Title: Aedes aegypti Uncharacterized protein (5575287)

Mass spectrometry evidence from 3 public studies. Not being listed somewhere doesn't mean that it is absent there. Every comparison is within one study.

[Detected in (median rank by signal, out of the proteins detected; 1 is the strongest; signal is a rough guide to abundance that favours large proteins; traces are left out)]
midgut: no. 580 of 2900 (1 study)
Aag-2 cells (Aedes aegypti with Chikungunya virus): no. 830 of 1300 (1 study)
Aag-2 cells: no. 940 of 1400 (1 study)
testis (Aedes aegypti with Wolbachia pipientis): no. 1400 of 2400 (1 study)

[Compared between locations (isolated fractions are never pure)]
early embryo vs testis — Aedes aegypti — quantified only in testis (n=3)